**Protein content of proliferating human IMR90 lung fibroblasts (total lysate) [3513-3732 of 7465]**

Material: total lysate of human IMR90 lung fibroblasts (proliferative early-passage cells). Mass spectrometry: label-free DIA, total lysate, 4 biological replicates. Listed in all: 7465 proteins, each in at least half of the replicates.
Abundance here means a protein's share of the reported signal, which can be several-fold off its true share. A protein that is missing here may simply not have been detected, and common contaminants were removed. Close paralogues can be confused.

rank	symbol	protein id	description	share (ppm)	found in
3513	NDC1	Q9BTX1	Nucleoporin NDC1	66	4/4
3514	RABL6	Q3YEC7	Rab-like protein 6	66	4/4
3515	PNPLA6	Q8IY17	Patatin-like phospholipase domain-containing protein 6	66	4/4
3516	KATNA1	O75449	Katanin p60 ATPase-containing subunit A1	66	2/4
3517	DCTN4	Q9UJW0	Dynactin subunit 4	66	4/4
3518	INTS5	Q6P9B9	Integrator complex subunit 5	66	4/4
3519	UTP4	Q969X6	U3 small nucleolar RNA-associated protein 4 homolog	66	4/4
3520	SRD5A3	Q9H8P0	Polyprenal reductase	66	4/4
3521	S100A16	Q96FQ6	Protein S100-A16	66	4/4
3522	SPTBN2	O15020	Spectrin beta chain, non-erythrocytic 2	66	4/4
3523	PDPK1	O15530	3-phosphoinositide-dependent protein kinase 1	66	4/4
3524	TBC1D13	Q9NVG8	TBC1 domain family member 13	66	4/4
3525	SEH1L	Q96EE3	Nucleoporin SEH1	66	4/4
3526	AGRN	O00468	Agrin	66	4/4
3527	GNA12	Q03113	Guanine nucleotide-binding protein subunit alpha-12	66	4/4
3528	ARFGAP3	Q9NP61	ADP-ribosylation factor GTPase-activating protein 3	66	4/4
3529	MSTO1	Q9BUK6	Protein misato homolog 1	66	4/4
3530	FAM91A1	Q658Y4	Protein FAM91A1	66	4/4
3531	RAB24	Q969Q5	Ras-related protein Rab-24	66	4/4
3532	VPS26C	O14972	Vacuolar protein sorting-associated protein 26C	66	4/4
3533	UBE4A	Q14139	Ubiquitin conjugation factor E4 A	65	4/4
3534	RRP1	P56182	Ribosomal RNA processing protein 1 homolog A	65	4/4
3535	CCDC86	Q9H6F5	Coiled-coil domain-containing protein 86	65	4/4
3536	RMDN3	Q96TC7	Regulator of microtubule dynamics protein 3	65	4/4
3537	ZNF148	Q9UQR1	Zinc finger protein 148	65	4/4
3538	FTO	Q9C0B1	Alpha-ketoglutarate-dependent dioxygenase FTO	65	4/4
3539	NUDT9	Q9BW91	ADP-ribose pyrophosphatase, mitochondrial	65	4/4
3540	CALCOCO2	Q13137	Calcium-binding and coiled-coil domain-containing protein 2	65	4/4
3541	KDELR2	P33947	ER lumen protein-retaining receptor 2	65	4/4
3542	MRPL1	Q9BYD6	Large ribosomal subunit protein uL1m	65	4/4
3543	CLCN7	P51798	H(+)/Cl(-) exchange transporter 7	65	4/4
3544	GET4	Q7L5D6	Golgi to ER traffic protein 4 homolog	65	4/4
3545	ECI2	O75521	Enoyl-CoA delta isomerase 2	65	4/4
3546	DIPK2A	Q8NDZ4	Divergent protein kinase domain 2A	65	4/4
3547	GOLIM4	O00461	Golgi integral membrane protein 4	65	4/4
3548	TBX2	Q13207	T-box transcription factor TBX2	65	4/4
3549	BLOC1S4	Q9NUP1	Biogenesis of lysosome-related organelles complex 1 subunit 4	65	4/4
3550	TBCE	Q15813	Tubulin-specific chaperone E	65	4/4
3551	NT5C3A	Q9H0P0	Cytosolic 5'-nucleotidase 3A	65	4/4
3552	DAPK3	O43293	Death-associated protein kinase 3	65	4/4
3553	MLEC	Q14165	Malectin	65	4/4
3554	EHMT1	Q9H9B1	Histone-lysine N-methyltransferase EHMT1	65	4/4
3555	MPC2	O95563	Mitochondrial pyruvate carrier 2	65	4/4
3556	SEC23B	Q15437	Protein transport protein Sec23B	65	4/4
3557	IRAK4	Q9NWZ3	Interleukin-1 receptor-associated kinase 4	65	4/4
3558	ARG1	P05089	Arginase-1	65	4/4
3559	BDH2	Q9BUT1	Dehydrogenase/reductase SDR family member 6	65	4/4
3560	MBNL1	Q9NR56	Muscleblind-like protein 1	65	4/4
3561	CCDC22	O60826	Coiled-coil domain-containing protein 22	65	4/4
3562	PKN2	Q16513	Serine/threonine-protein kinase N2	65	4/4
3563	BRK1	Q8WUW1	Protein BRICK1	65	4/4
3564	METTL9	Q9H1A3	Protein-L-histidine N-pros-methyltransferase	65	4/4
3565	WIPI2	Q9Y4P8	WD repeat domain phosphoinositide-interacting protein 2	65	4/4
3566	PPHLN1	Q8NEY8	Periphilin-1	65	4/4
3567	CCDC93	F8W9X7	Coiled-coil domain-containing protein 93	64	4/4
3568	RRP15	Q9Y3B9	RRP15-like protein	64	4/4
3569	TMCO3	Q6UWJ1	Transmembrane and coiled-coil domain-containing protein 3	64	4/4
3570	DPY19L1	A0A1B0GW05	Dpy-19 like C-mannosyltransferase 1	64	4/4
3571	NUP133	Q8WUM0	Nuclear pore complex protein Nup133	64	4/4
3572	ABT1	Q9ULW3	Activator of basal transcription 1	64	4/4
3573	SNX15	Q9NRS6	Sorting nexin-15	64	4/4
3574	GBP1	P32455	Guanylate-binding protein 1	64	4/4
3575	GPN1	Q9HCN4	GPN-loop GTPase 1	64	4/4
3576	ADAMTS1	Q9UHI8	A disintegrin and metalloproteinase with thrombospondin motifs 1	64	4/4
3577	EPB41L2	O43491	Band 4.1-like protein 2	64	4/4
3578	CEMIP2	Q9UHN6	Cell surface hyaluronidase CEMIP2	64	4/4
3579	GNPAT	O15228	Dihydroxyacetone phosphate acyltransferase	64	4/4
3580	BIN1	O00499	Myc box-dependent-interacting protein 1	64	4/4
3581	WDR45B	Q5MNZ6	WD repeat domain phosphoinositide-interacting protein 3	64	4/4
3582	LARP7	Q4G0J3	La-related protein 7	64	4/4
3583	ACBD6	Q9BR61	Acyl-CoA-binding domain-containing protein 6	64	4/4
3584	SARM1	Q6SZW1	NAD(+) hydrolase SARM1	64	4/4
3585	PRKAR1B	P31321	cAMP-dependent protein kinase type I-beta regulatory subunit	64	4/4
3586	GINS1	Q14691	DNA replication complex GINS protein PSF1	64	4/4
3587	S1PR2	O95136	Sphingosine 1-phosphate receptor 2	64	4/4
3588	NACC1	Q96RE7	Nucleus accumbens-associated protein 1	64	4/4
3589	OLFML3	Q9NRN5	Olfactomedin-like protein 3	64	4/4
3590	ALAD	P13716	Delta-aminolevulinic acid dehydratase	64	4/4
3591	ELP1	O95163	Elongator complex protein 1	64	4/4
3592	ERGIC3	Q9Y282	Endoplasmic reticulum-Golgi intermediate compartment protein 3	64	4/4
3593	CEP97	Q8IW35	Centrosomal protein of 97 kDa	64	4/4
3594	CTDSPL2	Q05D32	CTD small phosphatase-like protein 2	64	4/4
3595	SLC7A11	Q9UPY5	Cystine/glutamate transporter	64	4/4
3596	SIRT2	Q8IXJ6	NAD-dependent protein deacetylase sirtuin-2	64	4/4
3597	XPO4	Q9C0E2	Exportin-4	64	4/4
3598	DIAPH1	O60610	Protein diaphanous homolog 1	64	4/4
3599	AP1S1	P61966	AP-1 complex subunit sigma-1A	64	4/4
3600	P2RX4	Q99571	P2X purinoceptor 4	64	4/4
3601	THAP11	Q96EK4	THAP domain-containing protein 11	64	4/4
3602	POLDIP3	Q9BY77	Polymerase delta-interacting protein 3	63	4/4
3603	DNAJB6	O75190	DnaJ homolog subfamily B member 6	63	4/4
3604	FRA10AC1	Q70Z53	Protein FRA10AC1	63	4/4
3605	APIP	Q96GX9	Methylthioribulose-1-phosphate dehydratase	63	4/4
3606	PTGER2	P43116	Prostaglandin E2 receptor EP2 subtype	63	4/4
3607	COG5	Q9UP83	Conserved oligomeric Golgi complex subunit 5	63	4/4
3608	COMMD5	Q9GZQ3	COMM domain-containing protein 5	63	4/4
3609	LIN7A	O14910	Protein lin-7 homolog A	63	4/4
3610	UTP6	Q9NYH9	U3 small nucleolar RNA-associated protein 6 homolog	63	4/4
3611	UBXN7	O94888	UBX domain-containing protein 7	63	4/4
3612	FYCO1	Q9BQS8	FYVE and coiled-coil domain-containing protein 1	63	4/4
3613	IRF2BPL	Q9H1B7	Probable E3 ubiquitin-protein ligase IRF2BPL	63	4/4
3614	BICD2	Q8TD16	Protein bicaudal D homolog 2	63	4/4
3615	JAK1	P23458	Tyrosine-protein kinase JAK1	63	4/4
3616	DSE	Q9UL01	Dermatan-sulfate epimerase	63	4/4
3617	TMEM104	Q8NE00	Transmembrane protein 104	63	4/4
3618	FARP1	Q9Y4F1	FERM, ARHGEF and pleckstrin domain-containing protein 1	63	4/4
3619	PDHX	O00330	Pyruvate dehydrogenase protein X component, mitochondrial	63	4/4
3620	PTGS1	P23219	Prostaglandin G/H synthase 1	63	4/4
3621	ISCA2	Q86U28	Iron-sulfur cluster assembly 2 homolog, mitochondrial	63	4/4
3622	UBR1	Q8IWV7	E3 ubiquitin-protein ligase UBR1	63	4/4
3623	FADS3	Q9Y5Q0	Fatty acid desaturase 3	63	4/4
3624	GTPBP1	O00178	GTP-binding protein 1	63	4/4
3625	CDC23	Q9UJX2	Cell division cycle protein 23 homolog	63	4/4
3626	RFK	Q969G6	Riboflavin kinase	63	4/4
3627	ARHGDIB	P52566	Rho GDP-dissociation inhibitor 2	63	4/4
3628	GDF15	Q99988	Growth/differentiation factor 15	63	3/4
3629	PRPF38A	Q8NAV1	Pre-mRNA-splicing factor 38A	63	4/4
3630	TIMM9	Q9Y5J7	Mitochondrial import inner membrane translocase subunit Tim9	63	4/4
3631	GLT8D2	Q9H1C3	Glycosyltransferase 8 domain-containing protein 2	63	4/4
3632	LAYN	Q6UX15	Layilin	63	4/4
3633	FRG1	Q14331	Protein FRG1	63	4/4
3634	SLC30A1	Q9Y6M5	Proton-coupled zinc antiporter SLC30A1	63	4/4
3635	DAGLB	Q8NCG7	Diacylglycerol lipase-beta	62	4/4
3636	SYAP1	Q96A49	Synapse-associated protein 1	62	4/4
3637	VPS39	Q96JC1	Vam6/Vps39-like protein	62	4/4
3638	UBE4B	O95155	Ubiquitin conjugation factor E4 B	62	4/4
3639	TNS3	Q68CZ2	Tensin-3	62	4/4
3640	METTL16	Q86W50	RNA N(6)-adenosine-methyltransferase METTL16	62	4/4
3641	B3GALT6	Q96L58	Beta-1,3-galactosyltransferase 6	62	4/4
3642	PPP1R8	Q12972	Nuclear inhibitor of protein phosphatase 1	62	4/4
3643	UBL7	Q96S82	Ubiquitin-like protein 7	62	4/4
3644	GATAD2B	Q8WXI9	Transcriptional repressor p66-beta	62	4/4
3645	MTG1	Q9BT17	Mitochondrial ribosome-associated GTPase 1	62	4/4
3646	RUSF1	Q96GQ5	RUS family member 1	62	4/4
3647	SELENOO	Q9BVL4	Protein adenylyltransferase SelO, mitochondrial	62	4/4
3648	DPF2	Q92785	Zinc finger protein ubi-d4	62	4/4
3649	NUP188	Q5SRE5	Nucleoporin NUP188	62	4/4
3650	HIF1AN	Q9NWT6	Hypoxia-inducible factor 1-alpha inhibitor	62	4/4
3651	HDGFL2	Q7Z4V5	Hepatoma-derived growth factor-related protein 2	62	4/4
3652	RNASEH2B	Q5TBB1	Ribonuclease H2 subunit B	62	4/4
3653	CPNE7	Q9UBL6	Copine-7	62	4/4
3654	WDR36	Q8NI36	WD repeat-containing protein 36	62	4/4
3655	EXOC2	Q96KP1	Exocyst complex component 2	62	4/4
3656	COX15	Q7KZN9	Heme A synthase COX15	62	4/4
3657	EPS15	P42566	Epidermal growth factor receptor substrate 15	62	4/4
3658	FDX1	P10109	Adrenodoxin, mitochondrial	62	4/4
3659	NIBAN1	Q9BZQ8	Protein Niban 1	62	4/4
3660	SPR	P35270	Sepiapterin reductase	62	4/4
3661	MRPS10	P82664	Small ribosomal subunit protein uS10m	62	4/4
3662	NCAPG2	Q86XI2	Condensin-2 complex subunit G2	62	4/4
3663	TOR1A	O14656	Torsin-1A	61	4/4
3664	FBXL18	Q96ME1	F-box/LRR-repeat protein 18	61	4/4
3665	GGPS1	O95749	Geranylgeranyl pyrophosphate synthase	61	4/4
3666	ATG9A	Q7Z3C6	Autophagy-related protein 9A	61	4/4
3667	MAP1S	Q66K74	Microtubule-associated protein 1S	61	4/4
3668	HACD2	Q6Y1H2	Very-long-chain (3R)-3-hydroxyacyl-CoA dehydratase 2	61	4/4
3669	LPP	Q93052	Lipoma-preferred partner	61	4/4
3670	UBXN1	Q04323	UBX domain-containing protein 1	61	4/4
3671	YTHDF1	Q9BYJ9	YTH domain-containing family protein 1	61	4/4
3672	VPS45	Q9NRW7	Vacuolar protein sorting-associated protein 45	61	4/4
3673	RABL3	Q5HYI8	Rab-like protein 3	61	4/4
3674	DGKA	P23743	Diacylglycerol kinase alpha	61	4/4
3675	GNE	Q9Y223	Bifunctional UDP-N-acetylglucosamine 2-epimerase/N-acetylmannosamine kinase	61	4/4
3676	NENF	Q9UMX5	Neudesin	61	4/4
3677	IRF2BP2	Q7Z5L9	Interferon regulatory factor 2-binding protein 2	61	4/4
3678	RNF40	O75150	E3 ubiquitin-protein ligase BRE1B	61	4/4
3679	LIMD1	Q9UGP4	LIM domain-containing protein 1	61	4/4
3680	DGUOK	Q16854	Deoxyguanosine kinase, mitochondrial	61	4/4
3681	IPO8	O15397	Importin-8	61	4/4
3682	PPT1	P50897	Palmitoyl-protein thioesterase 1	61	4/4
3683	UPF2	Q9HAU5	Regulator of nonsense transcripts 2	61	4/4
3684	UBXN6	Q9BZV1	UBX domain-containing protein 6	61	4/4
3685	TRIM27	P14373	Zinc finger protein RFP	61	4/4
3686	NDE1	Q9NXR1	Nuclear distribution protein nudE homolog 1	61	4/4
3687	RIPOR1	Q6ZS17	Rho family-interacting cell polarization regulator 1	61	4/4
3688	VPS35L	Q7Z3J2	VPS35 endosomal protein-sorting factor-like	61	4/4
3689	PUM1	Q14671	Pumilio homolog 1	61	4/4
3690	PCYT2	Q99447	Ethanolamine-phosphate cytidylyltransferase	60	4/4
3691	NSA2	O95478	Ribosome biogenesis protein NSA2 homolog	60	4/4
3692	DCTPP1	Q9H773	dCTP pyrophosphatase 1	60	4/4
3693	NUDT16	Q96DE0	U8 snoRNA-decapping enzyme	60	4/4
3694	WDR11	Q9BZH6	WD repeat-containing protein 11	60	4/4
3695	PFKFB3	Q16875	6-phosphofructo-2-kinase/fructose-2,6-bisphosphatase 3	60	4/4
3696	NUDCD3	Q8IVD9	NudC domain-containing protein 3	60	4/4
3697	POLR2B	P30876	DNA-directed RNA polymerase II subunit RPB2	60	4/4
3698	ZNF768	Q9H5H4	Zinc finger protein 768	60	4/4
3699	RABGAP1	Q9Y3P9	Rab GTPase-activating protein 1	60	4/4
3700	NEMF	O60524	Ribosome quality control complex subunit NEMF	60	4/4
3701	ATPAF2	Q8N5M1	ATP synthase mitochondrial F1 complex assembly factor 2	60	4/4
3702	AMDHD2	Q9Y303	N-acetylglucosamine-6-phosphate deacetylase	60	4/4
3703	SERPINE2	P07093	Glia-derived nexin	60	4/4
3704	CCNK	O75909	Cyclin-K	60	4/4
3705	TAP2	X5CMH5	Antigen peptide transporter 2	60	4/4
3706	TRMT2A	Q8IZ69	tRNA (uracil-5-)-methyltransferase homolog A	60	4/4
3707	IGFBP5	P24593	Insulin-like growth factor-binding protein 5	60	4/4
3708	BDH1	Q02338	D-beta-hydroxybutyrate dehydrogenase, mitochondrial	60	3/4
3709	BTF3L4	Q96K17	Transcription factor BTF3 homolog 4	60	4/4
3710	MRPL51	Q4U2R6	Large ribosomal subunit protein mL51	60	4/4
3711	CLPTM1L	Q96KA5	Lipid scramblase CLPTM1L	60	4/4
3712	TP53RK	Q96S44	EKC/KEOPS complex subunit TP53RK	60	4/4
3713	SAMHD1	Q9Y3Z3	Deoxynucleoside triphosphate triphosphohydrolase SAMHD1	60	4/4
3714	STK17A	Q9UEE5	Serine/threonine-protein kinase 17A	60	4/4
3715	AGPAT2	O15120	1-acyl-sn-glycerol-3-phosphate acyltransferase beta	60	4/4
3716	TNFSF4	P23510	Tumor necrosis factor ligand superfamily member 4	60	4/4
3717	PAK1	Q13153	Serine/threonine-protein kinase PAK 1	60	4/4
3718	INPPL1	O15357	Phosphatidylinositol 3,4,5-trisphosphate 5-phosphatase 2	60	4/4
3719	AAGAB	Q6PD74	Alpha- and gamma-adaptin-binding protein p34	60	4/4
3720	COPZ2	Q9P299	Coatomer subunit zeta-2	60	4/4
3721	PDCD4	Q53EL6	Programmed cell death protein 4	60	4/4
3722	KLHL25	Q9H0H3	Kelch-like protein 25	60	3/4
3723	THAP12	O43422	52 kDa repressor of the inhibitor of the protein kinase	60	4/4
3724	SLC25A16	P16260	Solute carrier family 25 member 16	60	4/4
3725	RNASEH2A	O75792	Ribonuclease H2 subunit A	60	4/4
3726	FUCA2	Q9BTY2	Plasma alpha-L-fucosidase	59	4/4
3727	KLHL9	Q9P2J3	Kelch-like protein 9	59	4/4
3728	WDFY2	Q96P53	WD repeat and FYVE domain-containing protein 2	59	4/4
3729	KLC1	Q07866	Kinesin light chain 1	59	4/4
3730	CHPF	Q8IZ52	Chondroitin sulfate synthase 2	59	4/4
3731	TMTC3	Q6ZXV5	Protein O-mannosyl-transferase TMTC3	59	4/4
3732	NBN	O60934	Nibrin	59	4/4